**LEO1 – RNA polymerase-associated protein LEO1 in Saccharomyces cerevisiae [P38439]**

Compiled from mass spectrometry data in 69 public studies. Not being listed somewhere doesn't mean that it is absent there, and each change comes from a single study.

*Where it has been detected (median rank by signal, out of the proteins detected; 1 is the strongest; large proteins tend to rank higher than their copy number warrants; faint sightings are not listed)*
• colonies: rank 880 of 2500 (1 study)
• cultured cells: rank 1300 of 3300 (61 studies, middle half 980 to 1600)
• meiotic cells: rank 1400 of 2600 (1 study)

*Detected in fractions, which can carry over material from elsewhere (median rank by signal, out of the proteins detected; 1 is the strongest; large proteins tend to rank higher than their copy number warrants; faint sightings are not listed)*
• cultured cells, chromatin: rank 790 of 4600 (1 study)
• cultured cells, nucleus: rank 830 of 3400 (1 study)

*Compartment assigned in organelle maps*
• nucleus: yeast cells

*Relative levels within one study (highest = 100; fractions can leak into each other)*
• fractions of cultured cells: whole 100, crude membranes 53, ER membranes, Rtn1 immunoisolation 29, carbonate-washed membranes 25
• fractions of cultured cells: 50 kDa filter retentate 100, 100 kDa filter retentate 69, 30 kDa filter retentate 40
• fractions of cultured cells: 78,000 g pellet 100, cytosol 89, 24,000 g pellet 79, 1,000 g pellet 61, down to 6,000 g pellet 36

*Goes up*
• haploid Saccharomyces cerevisiae cells grown in SCD medium; prior heat shock vs no heat shock, 1 h glucose starvation: 1.5x (n=4)

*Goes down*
• whole cells of Saccharomyces cerevisiae strain BY4741; oleate vs glucose as carbon source: 1.5x (n=4)

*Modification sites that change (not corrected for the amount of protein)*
• S105 phosphorylation (P38439): Saccharomyces cerevisiae cells grown in SD medium; 8 days of starvation vs exponential growth, both untreated: quantified only in day 8 untreated (n=3)
• S105 phosphorylation (P38439): Saccharomyces cerevisiae BY4741 cells; starvation vs exponential growth: 3.8x higher (n=2)
• S132 phosphorylation (P38439): Saccharomyces cerevisiae cells grown in SD medium; heat shock vs exponential growth, both untreated: 2.7x higher (n=3)
• S132 phosphorylation (P38439): Saccharomyces cerevisiae BY4741 cells; starvation vs exponential growth: 2.5x lower (n=2)
• S339 phosphorylation (P38439): Saccharomyces cerevisiae BY4741 cells; starvation vs exponential growth: 10x higher (n=2)
• S358 phosphorylation (P38439): W303 Saccharomyces cerevisiae cells synchronized in G1 with alpha factor and released; nocodazole mitotic arrest (90 min) vs early S-phase (30 min) after release from G1: 1.6x lower (n=3)
• S358 phosphorylation (P38439): Saccharomyces cerevisiae cells grown in SD medium; 8 days of starvation vs exponential growth, both untreated: 2.7x higher (n=3)
• S358 phosphorylation (P38439): Saccharomyces cerevisiae BY4741 cells; starvation vs exponential growth: 3x higher (n=2)
• S372 phosphorylation (P38439): Saccharomyces cerevisiae cells grown in SD medium; 8 days of starvation vs exponential growth, both untreated: 13x lower (n=3)
• S372 phosphorylation (P38439): Saccharomyces cerevisiae cells grown in SD medium; heat shock vs exponential growth, both untreated: 3.3x lower (n=3)